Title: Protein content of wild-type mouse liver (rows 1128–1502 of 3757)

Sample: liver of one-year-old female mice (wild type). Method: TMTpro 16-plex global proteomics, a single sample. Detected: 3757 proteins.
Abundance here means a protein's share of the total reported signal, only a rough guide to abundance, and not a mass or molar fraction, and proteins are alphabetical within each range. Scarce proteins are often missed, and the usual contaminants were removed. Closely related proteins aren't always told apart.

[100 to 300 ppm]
- ATP-binding cassette sub-family C member 2 (Abcc2) [Q8VI47]
- Acyl-coenzyme A synthetase ACSM5, mitochondrial (Acsm5) [Q8BGA8]
- Acetyl-coenzyme A synthetase, cytoplasmic (Acss2) [Q9QXG4]
- 1-acyl-sn-glycerol-3-phosphate acyltransferase gamma (Agpat3) [Q9D517]
- A-kinase anchor protein 12 (Akap12) [Q9WTQ5]
- Apoptosis inhibitor 5 (Api5) [O35841]
- Adipocyte plasma membrane-associated protein (Apmap) [Q9D7N9]
- MICOS complex subunit Mic27 (Apool) [Q78IK4]
- ADP-ribosylation factor-like protein 1 (Arl1) [P61211]
- Isoaspartyl peptidase/L-asparaginase (Asrgl1) [Q8C0M9]
- Ubiquitin-like modifier-activating enzyme ATG7 (Atg7) [Q9D906]
- Atlastin-2 (Atl2) [Q6PA06]
- Bcl-2-like protein 13 (Bcl2l13) [P59017]
- F-actin-capping protein subunit alpha-1 (Capza1) [P47753]
- 3-oxoacyl-[acyl-carrier-protein] reductase (Cbr4) [Q91VT4]
- Pyrethroid hydrolase Ces2e (Ces2e) [Q8BK48]
- Complement factor B (Cfb) [P04186]
- ATP-dependent Clp protease proteolytic subunit, mitochondrial (Clpp) [O88696]
- Collagen alpha-1(XIV) chain (Col14a1) [Q80X19]
- Coronin-7 (Coro7) [Q9D2V7]
- Protein disulfide isomerase Creld2 (Creld2) [Q9CYA0]
- Cysteine-rich protein 2 (Crip2) [Q9DCT8]
- Casein kinase II subunit alpha (Csnk2a1) [Q60737]
- Catenin delta-1 (Ctnnd1) [P30999]
- Cullin-1 (Cul1) [Q9WTX6]
- Cullin-3 (Cul3) [Q9JLV5]
- Small ribosomal subunit protein mS29 (Dap3) [Q9ER88]
- Drebrin-like protein (Dbnl) [Q62418]
- Aromatic-L-amino-acid decarboxylase (Ddc) [O88533]
- Probable ATP-dependent RNA helicase DDX6 (Ddx6) [P54823]
- E3 ubiquitin-protein ligase DTX3L (Dtx3l) [Q3UIR3]
- Enoyl-CoA hydratase domain-containing protein 2, mitochondrial (Echdc2) [Q3TLP5]
- Proteasome adapter and scaffold protein ECM29 (Ecpas) [Q6PDI5]
- Eukaryotic translation initiation factor 3 subunit E (Eif3e) [P60229]
- Eukaryotic translation initiation factor 4 gamma 2 (Eif4g2) [Q62448]
- ELAV-like protein 1 (Elavl1) [P70372]
- Endoplasmic reticulum resident protein 29 (Erp29) [P57759]
- Phenylalanine--tRNA ligase alpha subunit (Farsa) [Q8C0C7]
- Fermitin family homolog 3 (Fermt3) [Q8K1B8]
- Glucose-6-phosphate 1-dehydrogenase X (G6pdx) [Q00612]
- Lysosomal alpha-glucosidase (Gaa) [P70699]
- GTPase IMAP family member 4 (Gimap4) [Q99JY3]
- Glutaredoxin-related protein 5, mitochondrial (Glrx5) [Q80Y14]
- Beta-glucuronidase (Gusb) [P12265]
- Histone H2A.V (H2az2) [Q3THW5]
- Histidine--tRNA ligase, cytoplasmic (Hars1) [Q61035]
- Haloacid dehalogenase-like hydrolase domain-containing protein 3 (Hdhd3) [Q9CYW4]
- Heterogeneous nuclear ribonucleoprotein H2 (Hnrnph2) [P70333]
- Heat shock protein beta-1 (Hspb1) [P14602]
- Protein HTATIP2 (Htatip2) [Q9Z2G9]
- Isocitrate dehydrogenase [NAD] subunit gamma 1, mitochondrial (Idh3g) [P70404]
- Interleukin enhancer-binding factor 2 (Ilf2) [Q9CXY6]
- Immunity-related GTPase family M protein 1 (Irgm1) [Q60766]
- Inosine triphosphate pyrophosphatase (Itpa) [Q9D892]
- Far upstream element-binding protein 2 (Khsrp) [Q3U0V1]
- Laminin subunit alpha-5 (Lama5) [Q61001]
- Lysosome-associated membrane glycoprotein 2 (Lamp2) [P17047]
- Vesicular integral-membrane protein VIP36 (Lman2) [Q9DBH5]
- Acyl-protein thioesterase 1 (Lypla1) [P97823]
- Lysosomal alpha-mannosidase (Man2b1) [O09159]
- Small ribosomal subunit protein mS27 (Mrps27) [Q8BK72]
- NADH-ubiquinone oxidoreductase chain 4 (Mtnd4) [P03911]
- NADH dehydrogenase [ubiquinone] 1 beta subcomplex subunit 6 (Ndufb6) [Q3UIU2]
- NADH dehydrogenase [ubiquinone] 1 subunit C2 (Ndufc2) [Q9CQ54]
- NADH dehydrogenase [ubiquinone] iron-sulfur protein 5 (Ndufs5) [Q99LY9]
- NADH dehydrogenase [ubiquinone] iron-sulfur protein 8, mitochondrial (Ndufs8) [Q8K3J1]
- Nidogen-2 (Nid2) [O88322]
- Glycylpeptide N-tetradecanoyltransferase 1 (Nmt1) [O70310]
- Non-POU domain-containing octamer-binding protein (Nono) [Q99K48]
- Nardilysin (Nrdc) [Q8BHG1]
- Sterol-4-alpha-carboxylate 3-dehydrogenase, decarboxylating (Nsdhl) [Q9R1J0]
- NSFL1 cofactor p47 (Nsfl1c) [Q9CZ44]
- Cytosolic 5'-nucleotidase 3A (Nt5c3a) [Q9D020]
- Osteoclast-stimulating factor 1 (Ostf1) [Q62422]
- Pyruvate dehydrogenase protein X component, mitochondrial (Pdhx) [Q8BKZ9]
- Protein disulfide-isomerase A5 (Pdia5) [Q921X9]
- [Pyruvate dehydrogenase (acetyl-transferring)] kinase isozyme 2, mitochondrial (Pdk2) [Q9JK42]
- Pyridoxal-dependent decarboxylase domain-containing protein 1 (Pdxdc1) [Q99K01]
- Phosphatidylinositol 4-kinase alpha (Pi4ka) [E9Q3L2]
- Phosphatidylinositol-binding clathrin assembly protein (Picalm) [Q7M6Y3]
- 5'-3' exonuclease PLD4 (Pld4) [Q8BG07]
- Plastin-1 (Pls1) [Q3V0K9]
- Pinin (Pnn) [O35691]
- Periplakin (Ppl) [Q9R269]
- Serine/threonine-protein phosphatase 6 regulatory subunit 3 (Ppp6r3) [Q922D4]
- 5'-AMP-activated protein kinase subunit gamma-1 (Prkag1) [O54950]
- Protein arginine N-methyltransferase 1 (Prmt1) [Q9JIF0]
- Proteasome subunit beta type-6 (Psmb6) [Q60692]
- Proteasome subunit beta type-7 (Psmb7) [P70195]
- 26S proteasome non-ATPase regulatory subunit 5 (Psmd5) [Q8BJY1]
- 26S proteasome non-ATPase regulatory subunit 7 (Psmd7) [P26516]
- Polypyrimidine tract-binding protein 3 (Ptbp3) [Q8BHD7]
- Uncharacterized protein C1orf50 homolog (Q5EBG8)
- Ras-related protein Rab-5C (Rab5c) [P35278]
- Ras-related protein Rab-6A (Rab6a) [P35279]
- UV excision repair protein RAD23 homolog A (Rad23a) [P54726]
- RNA-binding protein 25 (Rbm25) [B2RY56]
- Retinol dehydrogenase 16 (Rdh16) [O54909]
- Mitochondrial Rho GTPase 1 (Rhot1) [Q8BG51]
- Aminopeptidase B (Rnpep) [Q8VCT3]
- Large ribosomal subunit protein eL24 (Rpl24) [Q8BP67]
- Large ribosomal subunit protein eL38 (Rpl38) [Q9JJI8]
- Ribosomal protein S6 kinase alpha-3 (Rps6ka3) [P18654]
- Protein RUFY3 (Rufy3) [Q9D394]
- Translocation protein SEC62 (Sec62) [Q8BU14]
- Translocation protein SEC63 homolog (Sec63) [Q8VHE0]
- Septin-2 (Septin2) [P42208]
- Serpin H1 (Serpinh1) [P19324]
- Splicing factor 3A subunit 1 (Sf3a1) [Q8K4Z5]
- Sorting nexin-3 (Snx3) [O70492]
- Sorcin (Sri) [Q6P069]
- Signal recognition particle subunit SRP68 (Srp68) [Q8BMA6]
- Signal recognition particle receptor subunit beta (Srprb) [P47758]
- Serrate RNA effector molecule homolog (Srrt) [Q99MR6]
- Serine/arginine-rich splicing factor 7 (Srsf7) [Q8BL97]
- Stomatin-like protein 2, mitochondrial (Stoml2) [Q99JB2]
- Nesprin-1 (Syne1) [Q6ZWR6]
- Synaptopodin (Synpo) [Q8CC35]
- Transforming growth factor-beta-induced protein ig-h3 (Tgfbi) [P82198]
- Acyl-coenzyme A thioesterase THEM4 (Them4) [Q3UUI3]
- Thimet oligopeptidase (Thop1) [Q8C1A5]
- Nucleolysin TIAR (Tial1) [P70318]
- Mitochondrial import inner membrane translocase subunit Tim8 A (Timm8a1) [Q9WVA2]
- Transmembrane protein 33 (Tmem33) [Q9CR67]
- Twinfilin-1 (Twf1) [Q91YR1]
- Thioredoxin-like protein 1 (Txnl1) [Q8CDN6]
- SUMO-activating enzyme subunit 2 (Uba2) [Q9Z1F9]
- NEDD8-activating enzyme E1 catalytic subunit (Uba3) [Q8C878]
- UDP-glucuronosyltransferase 1A6 (Ugt1a6) [Q64435]
- Regulator of nonsense transcripts 1 (Upf1) [Q9EPU0]
- Synaptic vesicle membrane protein VAT-1 homolog (Vat1) [Q62465]
- Intermembrane lipid transfer protein VPS13C (Vps13c) [Q8BX70]
- WASH complex subunit 2 (Washc2) [Q6PGL7]

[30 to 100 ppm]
- ATP-binding cassette sub-family F member 1 (Abcf1) [Q6P542]
- sn-1-specific diacylglycerol lipase ABHD11 (Abhd11) [Q8K4F5]
- Actin-binding LIM protein 1 (Ablim1) [Q8K4G5]
- Peroxisomal succinyl-coenzyme A thioesterase (Acot4) [Q8BWN8]
- Acyl-coenzyme A thioesterase 9, mitochondrial (Acot9) [Q9R0X4]
- Malonate--CoA ligase ACSF3, mitochondrial (Acsf3) [Q3URE1]
- Adenylosuccinate lyase (Adsl) [P54822]
- Aminoacyl tRNA synthase complex-interacting multifunctional protein 1 (Aimp1) [P31230]
- Aminoacyl tRNA synthase complex-interacting multifunctional protein 2 (Aimp2) [Q8R010]
- Aldo-keto reductase family 1 member B7 (Akr1b7) [P21300]
- CD166 antigen (Alcam) [Q61490]
- Retinal dehydrogenase 2 (Aldh1a2) [Q62148]
- Ankyrin-3 (Ank3) [G5E8K5]
- AP-2 complex subunit sigma (Ap2s1) [P62743]
- AP-3 complex subunit beta-1 (Ap3b1) [Q9Z1T1]
- DNA repair nuclease/redox regulator APEX1 (Apex1) [P28352]
- Apolipoprotein C-III (Apoc3) [P33622]
- MICOS complex subunit Mic26 (Apoo) [Q9DCZ4]
- Brefeldin A-inhibited guanine nucleotide-exchange protein 2 (Arfgef2) [A2A5R2]
- Rho GTPase-activating protein 1 (Arhgap1) [Q5FWK3]
- ADP-ribosylation factor-like protein 8B (Arl8b) [Q9CQW2]
- Outer mitochondrial transmembrane helix translocase (Atad1) [Q9D5T0]
- ATP synthase F(0) complex subunit f, mitochondrial (Atp5mf) [P56135]
- Ataxin-10 (Atxn10) [P28658]
- Beta-2-microglobulin (B2m) [P01887]
- Biliverdin reductase A (Blvra) [Q9CY64]
- Complement C5 (C5) [P06684]
- Calcium-binding protein 39 (Cab39) [Q06138]
- Calcyclin-binding protein (Cacybp) [Q9CXW3]
- Calpain small subunit 1 (Capns1) [O88456]
- Cysteine--tRNA ligase, cytoplasmic (Cars1) [Q9ER72]
- Chromobox protein homolog 1 (Cbx1) [P83917]
- Serine/threonine-protein kinase MRCK beta (Cdc42bpb) [Q7TT50]
- Phosphatidate cytidylyltransferase 2 (Cds2) [Q99L43]
- CUGBP Elav-like family member 2 (Celf2) [Q9Z0H4]
- Complement factor I (Cfi) [Q61129]
- Cysteine and histidine-rich domain-containing protein 1 (Chordc1) [Q9D1P4]
- CDGSH iron-sulfur domain-containing protein 2 (Cisd2) [Q9CQB5]
- Cytoskeleton-associated protein 4 (Ckap4) [Q8BMK4]
- CLIP-associating protein 2 (Clasp2) [Q8BRT1]
- CAP-Gly domain-containing linker protein 1 (Clip1) [Q922J3]
- Clathrin light chain A (Clta) [O08585]
- CCR4-NOT transcription complex subunit 1 (Cnot1) [Q6ZQ08]
- COP9 signalosome complex subunit 3 (Cops3) [O88543]
- COP9 signalosome complex subunit 5 (Cops5) [O35864]
- Cytochrome c oxidase subunit 6A1, mitochondrial (Cox6a1) [P43024]
- Cytochrome c oxidase subunit 7A2, mitochondrial (Cox7a2) [P48771]
- Copine-1 (Cpne1) [Q8C166]
- Copine-3 (Cpne3) [Q8BT60]
- Adapter molecule crk (Crk) [Q64010]
- Lysosomal protective protein (Ctsa) [P16675]
- Cullin-5 (Cul5) [Q9D5V5]
- Cytoplasmic FMR1-interacting protein 1 (Cyfip1) [Q7TMB8]
- Cytochrome P450 2B9 (Cyp2b9) [P12790]
- Cytochrome P450 2J5 (Cyp2j5) [O54749]
- Lanosterol 14-alpha demethylase (Cyp51a1) [Q8K0C4]
- DDRGK domain-containing protein 1 (Ddrgk1) [Q80WW9]
- Dehydrogenase/reductase SDR family member 11 (Dhrs11) [Q3U0B3]
- Protein diaphanous homolog 1 (Diaph1) [O08808]
- H/ACA ribonucleoprotein complex subunit DKC1 (Dkc1) [Q9ESX5]
- Disks large homolog 1 (Dlg1) [Q811D0]
- Dedicator of cytokinesis protein 7 (Dock7) [Q8R1A4]
- Developmentally-regulated GTP-binding protein 2 (Drg2) [Q9QXB9]
- EF-hand domain-containing protein D2 (Efhd2) [Q9D8Y0]
- Eukaryotic translation initiation factor 2A (Eif2a) [Q8BJW6]
- Eukaryotic translation initiation factor 3 subunit F (Eif3f) [Q9DCH4]
- Eukaryotic translation initiation factor 3 subunit H (Eif3h) [Q91WK2]
- Eukaryotic initiation factor 4A-III (Eif4a3) [Q91VC3]
- Eukaryotic translation initiation factor 4H (Eif4h) [Q9WUK2]
- ER membrane protein complex subunit 1 (Emc1) [Q8C7X2]
- Protein 4.2 (Epb42) [P49222]
- Epidermal growth factor receptor substrate 15 (Eps15) [P42567]
- Epidermal growth factor receptor kinase substrate 8-like protein 2 (Eps8l2) [Q99K30]
- Persulfide dioxygenase ETHE1, mitochondrial (Ethe1) [Q9DCM0]
- Fatty acid-binding protein, intestinal (Fabp2) [P55050]
- Protein FAM114A2 (Fam114a2) [Q8VE88]
- Protein FAM136A (Fam136a) [Q9CR98]
- Ubiquitin-like FUBI-ribosomal protein eS30 fusion protein (Fau) [P62862]
- Mitochondrial fission 1 protein (Fis1) [Q9CQ92]
- FAD synthase (Flad1) [Q8R123]
- Fucose mutarotase (Fuom) [Q8R2K1]
- Ras GTPase-activating protein-binding protein 1 (G3bp1) [P97855]
- UDP-glucose 4-epimerase (Gale) [Q8R059]
- Growth arrest-specific protein 2 (Gas2) [P11862]
- Glucokinase regulatory protein (Gckr) [Q91X44]
- Glutamine--fructose-6-phosphate aminotransferase [isomerizing] 1 (Gfpt1) [P47856]
- Golgi apparatus protein 1 (Glg1) [Q61543]
- Glutaredoxin-1 (Glrx) [Q9QUH0]
- Ganglioside GM2 activator (Gm2a) [Q60648]
- GDP-mannose 4,6 dehydratase (Gmds) [Q8K0C9]
- Guanine nucleotide-binding protein subunit alpha-13 (Gna13) [P27601]
- COP9 signalosome complex subunit 1 (Gps1) [Q99LD4]
- Eukaryotic peptide chain release factor GTP-binding subunit ERF3A (Gspt1) [Q8R050]
- Guanylate cyclase soluble subunit beta-1 (Gucy1b1) [O54865]
- Porphobilinogen deaminase (Hmbs) [P22907]
- Hydroxymethylglutaryl-CoA synthase, cytoplasmic (Hmgcs1) [Q8JZK9]
- Heterogeneous nuclear ribonucleoprotein A0 (Hnrnpa0) [Q9CX86]
- Heterogeneous nuclear ribonucleoprotein A1 (Hnrnpa1) [P49312]
- Heterogeneous nuclear ribonucleoprotein L-like (Hnrnpll) [Q921F4]
- 15-hydroxyprostaglandin dehydrogenase [NAD(+)] (Hpgd) [Q8VCC1]
- GTPase HRas (Hras) [Q61411]
- Estradiol 17-beta-dehydrogenase 2 (Hsd17b2) [P51658]
- E3 ubiquitin-protein ligase HUWE1 (Huwe1) [Q7TMY8]
- Isoleucine--tRNA ligase, cytoplasmic (Iars1) [Q8BU30]
- Immunoglobulin-binding protein 1 (Igbp1) [Q61249]
- Inositol monophosphatase 1 (Impa1) [O55023]
- Inosine-5'-monophosphate dehydrogenase 2 (Impdh2) [P24547]
- Inositol polyphosphate 1-phosphatase (Inpp1) [P49442]
- Importin-7 (Ipo7) [Q9EPL8]
- IST1 homolog (Ist1) [Q9CX00]
- KN motif and ankyrin repeat domain-containing protein 2 (Kank2) [Q8BX02]
- BTB/POZ domain-containing protein KCTD12 (Kctd12) [Q6WVG3]
- KH domain-containing, RNA-binding, signal transduction-associated protein 1 (Khdrbs1) [Q60749]
- Kinectin (Ktn1) [Q61595]
- Lysosomal acid lipase/cholesteryl ester hydrolase (Lipa) [Q9Z0M5]
- Lipoma-preferred partner homolog (Lpp) [Q8BFW7]
- Lipopolysaccharide-responsive and beige-like anchor protein (Lrba) [Q9ESE1]
- Protein LSM12 (Lsm12) [Q9D0R8]
- Cation-dependent mannose-6-phosphate receptor (M6pr) [P24668]
- m-AAA protease-interacting protein 1, mitochondrial (Maip1) [Q8BHE8]
- Alpha-mannosidase 2C1 (Man2c1) [Q91W89]
- Amine oxidase [flavin-containing] A (Maoa) [Q64133]
- Muscleblind-like protein 1 (Mbnl1) [Q9JKP5]
- Magnesium-dependent phosphatase 1 (Mdp1) [Q9D967]
- Enoyl-[acyl-carrier-protein] reductase, mitochondrial (Mecr) [Q9DCS3]
- LRP chaperone MESD (Mesd) [Q9ERE7]
- Methionine aminopeptidase 2 (Metap2) [O08663]
- MICOS complex subunit MIC13 (Micos13) [Q8R404]
- MOB kinase activator 1B (Mob1b) [Q8BPB0]
- Mannose-P-dolichol utilization defect 1 protein (Mpdu1) [Q9R0Q9]
- Mannose-6-phosphate isomerase (Mpi) [Q924M7]
- S-methyl-5'-thioadenosine phosphorylase (Mtap) [Q9CQ65]
- Myelin expression factor 2 (Myef2) [Q8C854]
- Alpha-N-acetylgalactosaminidase (Naga) [Q9QWR8]
- N-acetylneuraminate-9-phosphate synthase (Nans) [Q99J77]
- NADH dehydrogenase [ubiquinone] 1 beta subcomplex subunit 4 (Ndufb4) [Q9CQC7]
- NADH dehydrogenase [ubiquinone] 1 beta subcomplex subunit 8, mitochondrial (Ndufb8) [Q9D6J5]
- Cysteine desulfurase (Nfs1) [Q9Z1J3]
- Deaminated glutathione amidase (Nit1) [Q8VDK1]
- Neurolysin, mitochondrial (Nln) [Q91YP2]
- Nuclear protein localization protein 4 homolog (Nploc4) [P60670]
- Nucleobindin-1 (Nucb1) [Q02819]
- NAD-capped RNA hydrolase NUDT12 (Nudt12) [Q9DCN1]
- Bis(5'-nucleosyl)-tetraphosphatase [asymmetrical] (Nudt2) [P56380]
- OCIA domain-containing protein 1 (Ociad1) [Q9CRD0]
- Oxysterol-binding protein 1 (Osbp) [Q3B7Z2]
- 3-oxoacyl-[acyl-carrier-protein] synthase, mitochondrial (Oxsm) [Q9D404]
- Serine/threonine-protein kinase OSR1 (Oxsr1) [Q6P9R2]
- Protein kinase C and casein kinase substrate in neurons protein 2 (Pacsin2) [Q9WVE8]
- Protein kinase C and casein kinase II substrate protein 3 (Pacsin3) [Q99JB8]
- Platelet-activating factor acetylhydrolase IB subunit beta (Pafah1b1) [P63005]
- Protein-L-isoaspartate(D-aspartate) O-methyltransferase (Pcmt1) [P23506]
- PEST proteolytic signal-containing nuclear protein (Pcnp) [Q6P8I4]
- Phosphatidylcholine transfer protein (Pctp) [P53808]
- Prenylcysteine oxidase 1 (Pcyox1) [Q9CQF9]
- 28 kDa heat- and acid-stable phosphoprotein (Pdap1) [Q3UHX2]
- Programmed cell death protein 5 (Pdcd5) [P56812]
- Phosphoacetylglucosamine mutase (Pgm3) [Q9CYR6]
- Glycerol-3-phosphate phosphatase (Pgp) [Q8CHP8]
- 14 kDa phosphohistidine phosphatase (Phpt1) [Q9DAK9]
- Polymeric immunoglobulin receptor (Pigr) [O70570]
- Phospholipase A-2-activating protein (Plaa) [P27612]
- N-fatty-acyl-amino acid synthase/hydrolase PM20D1 (Pm20d1) [Q8C165]
- Polymerase delta-interacting protein 2 (Poldip2) [Q91VA6]
- Protein phosphatase 1A (Ppm1a) [P49443]
- Protein phosphatase 1 regulatory subunit 12A (Ppp1r12a) [Q9DBR7]
- Serine/threonine-protein phosphatase 2A 55 kDa regulatory subunit B alpha isoform (Ppp2r2a) [Q6P1F6]
- Peroxiredoxin-4 (Prdx4) [O08807]
- cAMP-dependent protein kinase type I-alpha regulatory subunit (Prkar1a) [Q9DBC7]
- Ribose-phosphate pyrophosphokinase 1 (Prps1) [Q9D7G0]
- 26S proteasome non-ATPase regulatory subunit 14 (Psmd14) [O35593]
- 26S proteasome non-ATPase regulatory subunit 8 (Psmd8) [Q9CX56]
- Paraspeckle component 1 (Pspc1) [Q8R326]
- Small ribosomal subunit protein mS39 (Ptcd3) [Q14C51]
- Prostaglandin E synthase 2 (Ptges2) [Q8BWM0]
- Prothymosin alpha (Ptma) [P26350]
- Serine/threonine-protein phosphatase 2A activator (Ptpa) [P58389]
- Poly(U)-binding-splicing factor PUF60 (Puf60) [Q3UEB3]
- Nicotinate-nucleotide pyrophosphorylase [carboxylating] (Qprt) [Q91X91]
- Ras-related protein Rab-21 (Rab21) [P35282]
- Geranylgeranyl transferase type-2 subunit alpha (Rabggta) [Q9JHK4]
- Ran-specific GTPase-activating protein (Ranbp1) [P34022]
- Histone-binding protein RBBP4 (Rbbp4) [Q60972]
- Serine hydrolase RBBP9 (Rbbp9) [O88851]
- Protein RCC2 (Rcc2) [Q8BK67]
- Antiviral innate immune response receptor RIG-I (Rigi) [Q6Q899]
- Regulator of microtubule dynamics protein 2 (Rmdn2) [Q8BSE0]
- Large ribosomal subunit protein eL29 (Rpl29) [P47915]
- Large ribosomal subunit protein eL37 (Rpl37) [Q9D823]
- Large ribosomal subunit protein eL6 (Rpl6) [P47911]
- RNA-splicing ligase RtcB homolog (Rtcb) [Q99LF4]
- Scaffold attachment factor B2 (Safb2) [Q80YR5]
- Ribosome maturation protein SBDS (Sbds) [P70122]
- Lysosome membrane protein 2 (Scarb2) [O35114]
- Secernin-3 (Scrn3) [Q3TMH2]
- Protein SEC13 homolog (Sec13) [Q9D1M0]
- Selenide, water dikinase 2 (Sephs2) [P97364]
- Septin-4 (Septin4) [P28661]
- Small glutamine-rich tetratricopeptide repeat-containing protein alpha (Sgta) [Q8BJU0]
- Endophilin-B1 (Sh3glb1) [Q9JK48]
- Monocarboxylate transporter 1 (Slc16a1) [P53986]
- Sarcolemmal membrane-associated protein (Slmap) [Q3URD3]
- Structural maintenance of chromosomes protein 1A (Smc1a) [Q9CU62]
- Structural maintenance of chromosomes protein 3 (Smc3) [Q9CW03]
- U1 small nuclear ribonucleoprotein A (Snrpa) [Q62189]
- Small nuclear ribonucleoprotein-associated protein B (Snrpb) [P27048]
- Small nuclear ribonucleoprotein Sm D3 (Snrpd3) [P62320]
- Alpha-1-syntrophin (Snta1) [Q61234]
- Sorting nexin-1 (Snx1) [Q9WV80]
- Vinexin (Sorbs3) [Q9R1Z8]
- Signal peptidase complex subunit 2 (Spcs2) [Q9CYN2]
- Serine/arginine-rich splicing factor 4 (Srsf4) [Q8VE97]
- StAR-related lipid transfer protein 5 (Stard5) [Q9EPQ7]
- Signal transducer and activator of transcription 3 (Stat3) [P42227]
- Stomatin (Stom) [P54116]
- Syntaxin-binding protein 3 (Stxbp3) [Q60770]
- Protein SGT1 homolog (Sugt1) [Q9CX34]
- Mitochondrial import inner membrane translocase subunit TIM50 (Timm50) [Q9D880]
- Tight junction protein 2 (Tjp2) [Q9Z0U1]
- Transmembrane 9 superfamily member 2 (Tm9sf2) [P58021]
- Bax inhibitor 1 (Tmbim6) [Q9D2C7]
- Lamina-associated polypeptide 2, isoforms alpha/zeta (Tmpo) [Q61033]
- Tumor protein D52 (Tpd52) [Q62393]
- Tripeptidyl-peptidase 1 (Tpp1) [O89023]
- Transformer-2 protein homolog beta (Tra2b) [P62996]
- Alpha-tocopherol transfer protein (Ttpa) [Q8BWP5]
- Thioredoxin domain-containing protein 17 (Txndc17) [Q9CQM5]
- UDP-N-acetylhexosamine pyrophosphorylase-like protein 1 (Uap1l1) [Q3TW96]
- NEDD8-conjugating enzyme Ubc12 (Ube2m) [P61082]
- Ubiquitin carboxyl-terminal hydrolase isozyme L3 (Uchl3) [Q9JKB1]
- Ubiquitin carboxyl-terminal hydrolase isozyme L5 (Uchl5) [Q9WUP7]
- Ubiquitin-fold modifier 1 (Ufm1) [P61961]
- Cytochrome b-c1 complex subunit 8 (Uqcrq) [Q9CQ69]
- Ubiquitin carboxyl-terminal hydrolase 15 (Usp15) [Q8R5H1]
- Ubiquitin carboxyl-terminal hydrolase 47 (Usp47) [Q8BY87]
- Ubiquitin carboxyl-terminal hydrolase 7 (Usp7) [Q6A4J8]
- Protein VAC14 homolog (Vac14) [Q80WQ2]
- Vasodilator-stimulated phosphoprotein (Vasp) [P70460]
- Vacuolar protein sorting-associated protein 26A (Vps26a) [P40336]
- Vacuolar protein sorting-associated protein 29 (Vps29) [Q9QZ88]
- Vacuolar protein sorting-associated protein 4A (Vps4a) [Q8VEJ9]
- von Willebrand factor (Vwf) [Q8CIZ8]